**Danio rerio clns1a (Methylosome subunit pICln) [Q7ZTV8]**

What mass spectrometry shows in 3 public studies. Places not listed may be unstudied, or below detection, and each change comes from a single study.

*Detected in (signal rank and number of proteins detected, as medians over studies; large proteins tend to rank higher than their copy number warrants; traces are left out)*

  PAC2 cells	#1600 of 6400 (1 study)
  sperm	#3000 of 4700 (1 study)
  larval trunk	#3800 of 6800 (1 study)

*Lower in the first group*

  day 28 (late stationary phase) vs day 4 (early exponential phase), in zebrafish PAC2 embryonic cell line cultured cells: 1.7× (n=3)
  day 18 (early stationary phase) vs day 7 (mid-exponential phase), in zebrafish PAC2 embryonic cell line cultured cells: 1.7× (n=3)